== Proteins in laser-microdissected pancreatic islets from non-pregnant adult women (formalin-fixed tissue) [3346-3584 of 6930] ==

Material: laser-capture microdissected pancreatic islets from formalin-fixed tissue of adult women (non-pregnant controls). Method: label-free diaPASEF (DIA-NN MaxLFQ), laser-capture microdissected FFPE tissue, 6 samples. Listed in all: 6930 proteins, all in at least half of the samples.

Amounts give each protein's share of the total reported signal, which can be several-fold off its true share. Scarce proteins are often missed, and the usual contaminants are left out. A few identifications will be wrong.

Cadherin-5 (CDH5) — 39 ppm
CLIP-associating protein 2 (CLASP2) — 39 ppm
Ras-related protein Rab-9A (RAB9A) — 39 ppm
VIP36-like protein (LMAN2L) — 39 ppm
mRNA (2'-O-methyladenosine-N(6)-)-methyltransferase (PCIF1) — 38 ppm
Spermatogenesis-associated protein 20 (SPATA20) — 38 ppm
Dematin (DMTN) — 38 ppm
Protein XRP2 (RP2) — 38 ppm
Multifunctional methyltransferase subunit TRM112-like protein (TRMT112) — 38 ppm
Small ribosomal subunit protein mS33 (MRPS33) — 38 ppm
PH-interacting protein (PHIP) — 38 ppm
Damage-control phosphatase ARMT1 (ARMT1) — 38 ppm
Autophagy-related protein 9A (ATG9A) — 38 ppm
Deoxyribonuclease TATDN3 (TATDN3) — 38 ppm
Echinoderm microtubule-associated protein-like 3 (EML3) — 38 ppm
Coiled-coil domain-containing protein 93 (CCDC93) — 38 ppm
Bifunctional polynucleotide phosphatase/kinase (PNKP) — 38 ppm
DNA-directed RNA polymerase II subunit RPB3 (POLR2C) — 38 ppm
Peroxisomal acyl-coenzyme A oxidase 1 (ACOX1) — 38 ppm
E3 ubiquitin-protein ligase TRIM33 (TRIM33) — 38 ppm
RNA-binding protein Nova-2 (NOVA2) — 38 ppm
Vesicular glutamate transporter 2 (SLC17A6) — 38 ppm
Paired amphipathic helix protein Sin3a (SIN3A) — 38 ppm
Remodeling and spacing factor 1 (RSF1) — 38 ppm
Arf-GAP with coiled-coil, ANK repeat and PH domain-containing protein 2 (ACAP2) — 38 ppm
Mothers against decapentaplegic homolog 4 (SMAD4) — 38 ppm
Tumor suppressor candidate 2 (TUSC2) — 38 ppm
Heterogeneous nuclear ribonucleoprotein L-like (HNRNPLL) — 38 ppm
Ladinin-1 (LAD1) — 38 ppm
E3 ubiquitin-protein ligase TRIM56 (TRIM56) — 38 ppm
AP-3 complex subunit sigma-1 (AP3S1) — 38 ppm
Hydroxymethylglutaryl-CoA synthase, mitochondrial (HMGCS2) — 38 ppm
SNARE-associated protein Snapin (SNAPIN) — 38 ppm
Dual E2 ubiquitin-conjugating enzyme/E3 ubiquitin-protein ligase BIRC6 (BIRC6) — 38 ppm
Islet cell autoantigen 1 (ICA1) — 38 ppm
Nucleoporin p54 (NUP54) — 38 ppm
Transportin-2 (TNPO2) — 38 ppm
Cdc42-interacting protein 4 (TRIP10) — 38 ppm
Polyribonucleotide 5'-hydroxyl-kinase Clp1 (CLP1) — 38 ppm
Breakpoint cluster region protein (BCR) — 38 ppm
Small ribosomal subunit protein uS15m (MRPS15) — 38 ppm
Switch-associated protein 70 (SWAP70) — 38 ppm
Band 4.1-like protein 5 (EPB41L5) — 38 ppm
General transcription factor IIF subunit 1 (GTF2F1) — 38 ppm
Ras-related protein Rab-6B (RAB6B) — 38 ppm
Large ribosomal subunit protein uL29m (MRPL47) — 38 ppm
Ribose-phosphate pyrophosphokinase 2 (PRPS2) — 38 ppm
Small ribosomal subunit protein uS5m (MRPS5) — 38 ppm
Centrosomal protein of 85 kDa-like (CEP85L) — 37 ppm
Chondroadherin (CHAD) — 37 ppm
Follistatin-related protein 4 (FSTL4) — 37 ppm
Secernin-3 (SCRN3) — 37 ppm
NADH dehydrogenase [ubiquinone] 1 beta subcomplex subunit 6 (NDUFB6) — 37 ppm
Glypican-6 (GPC6) — 37 ppm
Large neutral amino acids transporter small subunit 2 (SLC7A8) — 37 ppm
Exosome complex component RRP45 (EXOSC9) — 37 ppm
Antigen peptide transporter 2 (TAP2) — 37 ppm
Negative elongation factor E (NELFE) — 37 ppm
Mapk-regulated corepressor-interacting protein 1 (MCRIP1) — 37 ppm
Symplekin (SYMPK) — 37 ppm
Protein O-linked-mannose beta-1,4-N-acetylglucosaminyltransferase 2 (POMGNT2) — 37 ppm
Gephyrin (GPHN) — 37 ppm
Thymidylate kinase (DTYMK) — 37 ppm
E3 ubiquitin-protein ligase Itchy homolog (ITCH) — 37 ppm
Podocan (PODN) — 37 ppm
Unconventional myosin-Vb (MYO5B) — 37 ppm
Serine/arginine-rich splicing factor 12 (SRSF12) — 37 ppm
STE20/SPS1-related proline-alanine-rich protein kinase (STK39) — 37 ppm
Nuclear receptor-binding protein (NRBP1) — 37 ppm
pre-rRNA 2'-O-ribose RNA methyltransferase FTSJ3 (FTSJ3) — 37 ppm
Serine/threonine-protein kinase 38-like (STK38L) — 37 ppm
Tubulin-specific chaperone D (TBCD) — 37 ppm
Large ribosomal subunit protein mL45 (MRPL45) — 37 ppm
Mitochondrial potassium channel ATP-binding subunit (ABCB8) — 37 ppm
General transcription factor IIF subunit 2 (GTF2F2) — 37 ppm
Biogenesis of lysosome-related organelles complex 1 subunit 1 (BLOC1S1) — 37 ppm
H(+)/Cl(-) exchange transporter 3 (CLCN3) — 37 ppm
Putative phospholipase B-like 2 (PLBD2) — 37 ppm
Protein ABHD15 (ABHD15) — 37 ppm
Succinate dehydrogenase cytochrome b560 subunit, mitochondrial (SDHC) — 37 ppm
Probable E3 ubiquitin-protein ligase HERC4 (HERC4) — 37 ppm
ER lumen protein-retaining receptor 2 (KDELR2) — 37 ppm
Dihydroorotate dehydrogenase (quinone), mitochondrial (DHODH) — 37 ppm
Tetratricopeptide repeat protein 21B (TTC21B) — 37 ppm
Rab GTPase-binding effector protein 1 (RABEP1) — 37 ppm
DNA fragmentation factor subunit alpha (DFFA) — 37 ppm
Cyclin-dependent kinase 5 (CDK5) — 37 ppm
Conserved oligomeric Golgi complex subunit 3 (COG3) — 37 ppm
Proline-rich AKT1 substrate 1 (AKT1S1) — 37 ppm
Cytoplasmic protein NCK2 (NCK2) — 37 ppm
Transforming acidic coiled-coil-containing protein 2 (TACC2) — 37 ppm
NADP-dependent malic enzyme, mitochondrial (ME3) — 37 ppm
N-alpha-acetyltransferase 50 (NAA50) — 37 ppm
SAFB-like transcription modulator (SLTM) — 37 ppm
Ras-related protein Rab-23 (RAB23) — 37 ppm
Receptor-type tyrosine-protein phosphatase F (PTPRF) — 37 ppm
Disks large-associated protein 4 (DLGAP4) — 37 ppm
Protein PRRC2C (PRRC2C) — 37 ppm
FHF complex subunit HOOK interacting protein 2A (FHIP2A) — 37 ppm
DENN domain-containing protein 10 (DENND10) — 37 ppm
Histone-arginine methyltransferase CARM1 (CARM1) — 37 ppm
Selenoprotein M (SELENOM) — 37 ppm
Large ribosomal subunit protein uL11m (MRPL11) — 37 ppm
Small VCP/p97-interacting protein (SVIP) — 37 ppm
Activity-dependent neuroprotector homeobox protein (ADNP) — 37 ppm
Biogenesis of lysosome-related organelles complex 1 subunit 3 (BLOC1S3) — 36 ppm
Bisphosphoglycerate mutase (BPGM) — 36 ppm
Inositol 1,4,5-trisphosphate-gated calcium channel ITPR3 (ITPR3) — 36 ppm
Vesicle-associated membrane protein 7 (VAMP7) — 36 ppm
Neutrophil elastase (ELANE) — 36 ppm, found in 4 of 6
Triacylglycerol hydrolase DDHD2 (DDHD2) — 36 ppm
Ubiquitin-like modifier-activating enzyme ATG7 (ATG7) — 36 ppm
IQ motif and SEC7 domain-containing protein 1 (IQSEC1) — 36 ppm
Exosome complex component MTR3 (EXOSC6) — 36 ppm
Heat shock 70 kDa protein 12B (HSPA12B) — 36 ppm
C2 domain-containing protein 5 (C2CD5) — 36 ppm
Uncharacterized protein C1orf122 (C1orf122) — 36 ppm
Serine/threonine-protein kinase PRP4 homolog (PRP4K) — 36 ppm
Caspase-3 (CASP3) — 36 ppm
F-box/SPRY domain-containing protein 1 (FBXO45) — 36 ppm
Polypyrimidine tract-binding protein 2 (PTBP2) — 36 ppm
Polypeptide N-acetylgalactosaminyltransferase 1 (GALNT1) — 36 ppm
Scinderin (SCIN) — 36 ppm
Rho guanine nucleotide exchange factor 1 (ARHGEF1) — 36 ppm
CTP synthase 1 (CTPS1) — 36 ppm
Calcium-activated potassium channel subunit alpha-1 (KCNMA1) — 36 ppm
Spermine synthase (SMS) — 36 ppm
Rho guanine nucleotide exchange factor 10-like protein (ARHGEF10L) — 36 ppm
Probable N-acetyltransferase 14 (NAT14) — 36 ppm
Sphingomyelin phosphodiesterase 4 (SMPD4) — 36 ppm
Glutamyl-tRNA(Gln) amidotransferase subunit C, mitochondrial (GATC) — 36 ppm
Synergin gamma (SYNRG) — 36 ppm
Long-chain fatty acid transport protein 1 (SLC27A1) — 36 ppm
Chromodomain-helicase-DNA-binding protein 2 (CHD2) — 36 ppm
UDP-N-acetylglucosamine--peptide N-acetylglucosaminyltransferase 110 kDa subunit (OGT) — 36 ppm
BET1 homolog (BET1) — 36 ppm
Pappalysin-2 (PAPPA2) — 36 ppm
GSK3B-interacting protein (GSKIP) — 36 ppm
Ribosome production factor 2 homolog (RPF2) — 36 ppm
Periphilin-1 (PPHLN1) — 36 ppm
Tetratricopeptide repeat protein 39B (TTC39B) — 36 ppm
Protein argonaute-3 (AGO3) — 36 ppm
Low density lipoprotein receptor adapter protein 1 (LDLRAP1) — 36 ppm
Cytochrome c oxidase subunit 7A2-like, mitochondrial (COX7A2L) — 36 ppm
Protein-lysine N-trimethyltransferase SMYD5 (SMYD5) — 36 ppm
Peptidyl-prolyl cis-trans isomerase-like 4 (PPIL4) — 36 ppm
Syntaxin-6 (STX6) — 36 ppm
ADP-ribosylation factor-like protein 15 (ARL15) — 36 ppm
F-box only protein 2 (FBXO2) — 36 ppm
Epsin-1 (EPN1) — 36 ppm
6-phosphofructo-2-kinase/fructose-2,6-bisphosphatase 4 (PFKFB4) — 36 ppm
E3 ubiquitin-protein ligase TRIM9 (TRIM9) — 36 ppm
BRISC complex subunit Abraxas 2 (ABRAXAS2) — 36 ppm
Fructose-2,6-bisphosphatase TIGAR (TIGAR) — 36 ppm
PALM2-AKAP2 fusion protein (PALM2AKAP2) — 36 ppm
Retrotransposon Gag-like protein 8C (RTL8C) — 36 ppm
Calcium and integrin-binding protein 1 (CIB1) — 36 ppm
Serine-protein kinase ATM (ATM) — 36 ppm
Protein HEXIM1 (HEXIM1) — 36 ppm
Lactotransferrin (LTF) — 36 ppm
Brefeldin A-inhibited guanine nucleotide-exchange protein 1 (ARFGEF1) — 36 ppm
RNA-binding protein 42 (RBM42) — 36 ppm
G-patch domain and KOW motifs-containing protein (GPKOW) — 36 ppm
G protein-regulated inducer of neurite outgrowth 1 (GPRIN1) — 36 ppm
Methylsterol monooxygenase 1 (MSMO1) — 36 ppm
Mediator of DNA damage checkpoint protein 1 (MDC1) — 36 ppm
THO complex subunit 3 (THOC3) — 36 ppm
Membrane cofactor protein (CD46) — 35 ppm
Collagen alpha-1(V) chain (COL5A1) — 35 ppm
Solute carrier family 2, facilitated glucose transporter member 1 (SLC2A1) — 35 ppm
Actin-histidine N-methyltransferase (SETD3) — 35 ppm
Drebrin (DBN1) — 35 ppm
FK506-binding protein 15 (FKBP15) — 35 ppm
Surfeit locus protein 6 (SURF6) — 35 ppm
DNA mismatch repair protein Msh6 (MSH6) — 35 ppm
Heat shock 70 kDa protein 14 (HSPA14) — 35 ppm
Mitochondrial import inner membrane translocase subunit Tim23 (TIMM23) — 35 ppm
Ras-related protein Ral-B (RALB) — 35 ppm
Plasminogen receptor (KT) (PLGRKT) — 35 ppm
ATP-dependent RNA helicase SUPV3L1, mitochondrial (SUPV3L1) — 35 ppm
BRCA2 and CDKN1A-interacting protein (BCCIP) — 35 ppm
Neuronal growth regulator 1 (NEGR1) — 35 ppm
Ankyrin repeat domain-containing protein 13A (ANKRD13A) — 35 ppm
Ras and Rab interactor 1 (RIN1) — 35 ppm
Small glutamine-rich tetratricopeptide repeat-containing protein alpha (SGTA) — 35 ppm
G-protein-signaling modulator 1 (GPSM1) — 35 ppm
Proteasome assembly chaperone 1 (PSMG1) — 35 ppm
GPI-N-acetylgalactosamine transferase PGAP4 (PGAP4) — 35 ppm
Geranylgeranyl transferase type-2 subunit beta (RABGGTB) — 35 ppm
Phospholipid scramblase 3 (PLSCR3) — 35 ppm
Ubiquitin-protein ligase E3A (UBE3A) — 35 ppm
Growth factor receptor-bound protein 10 (GRB10) — 35 ppm
Gasdermin-D (GSDMD) — 35 ppm
Complement component C9 (C9) — 35 ppm
tRNA (adenine(58)-N(1))-methyltransferase non-catalytic subunit TRM6 (TRMT6) — 35 ppm
BBSome complex member BBS2 (BBS2) — 35 ppm
General transcription factor 3C polypeptide 4 (GTF3C4) — 35 ppm
Exosome complex exonuclease RRP44 (DIS3) — 35 ppm
SRSF protein kinase 2 (SRPK2) — 35 ppm
Helicase MOV-10 (MOV10) — 35 ppm
Calmin (CLMN) — 35 ppm
E3 ubiquitin-protein ligase UBR1 (UBR1) — 35 ppm
1-acyl-sn-glycerol-3-phosphate acyltransferase epsilon (AGPAT5) — 35 ppm
Poly(A) RNA polymerase, mitochondrial (MTPAP) — 35 ppm
Transcription factor BTF3 (BTF3) — 35 ppm
Eukaryotic translation initiation factor 3 subunit M (EIF3M) — 35 ppm
Long-chain fatty acid transport protein 3 (SLC27A3) — 35 ppm
Nucleoporin Nup37 (NUP37) — 35 ppm
Mediator of RNA polymerase II transcription subunit 14 (MED14) — 35 ppm
Specifically androgen-regulated gene protein (SARG) — 35 ppm
AP-3 complex subunit beta-2 (AP3B2) — 35 ppm
Ras-specific guanine nucleotide-releasing factor 1 (RASGRF1) — 35 ppm
Protein PRRC2B (PRRC2B) — 35 ppm
Selenocysteine-specific elongation factor (EEFSEC) — 35 ppm
Protein O-linked-mannose beta-1,2-N-acetylglucosaminyltransferase 1 (POMGNT1) — 35 ppm
E3 ubiquitin-protein ligase DTX3L (DTX3L) — 35 ppm
[Pyruvate dehydrogenase (acetyl-transferring)] kinase isozyme 1, mitochondrial (PDK1) — 35 ppm
Phenylalanine--tRNA ligase, mitochondrial (FARS2) — 35 ppm
D-glutamate cyclase, mitochondrial (DGLUCY) — 35 ppm, found in 5 of 6
Transcription factor MafG (MAFG) — 35 ppm
GDH/6PGL endoplasmic bifunctional protein (H6PD) — 35 ppm
ATP-dependent translocase ABCB1 (ABCB1) — 35 ppm
Small ribosomal subunit protein uS11m (MRPS11) — 35 ppm
TLE family member 5 (TLE5) — 35 ppm
F-box-like/WD repeat-containing protein TBL1XR1 (TBL1XR1) — 35 ppm
CTP synthase 2 (CTPS2) — 35 ppm
P2Y purinoceptor 1 (P2RY1) — 35 ppm
E3 ubiquitin-protein ligase ARIH1 (ARIH1) — 35 ppm
Large ribosomal subunit protein bL28m (MRPL28) — 35 ppm
THO complex subunit 1 (THOC1) — 35 ppm
Diacylglycerol kinase zeta (DGKZ) — 35 ppm
Lipase maturation factor 1 (LMF1) — 35 ppm
DnaJ homolog subfamily C member 12 (DNAJC12) — 35 ppm
Alpha-endosulfine (ENSA) — 35 ppm
Vam6/Vps39-like protein (VPS39) — 35 ppm
Leucine-rich repeat flightless-interacting protein 1 (LRRFIP1) — 35 ppm
Mitochondrial import inner membrane translocase subunit Tim29 (TIMM29) — 35 ppm
N-alpha-acetyltransferase 10 (NAA10) — 34 ppm
Axin interactor, dorsalization-associated protein (AIDA) — 34 ppm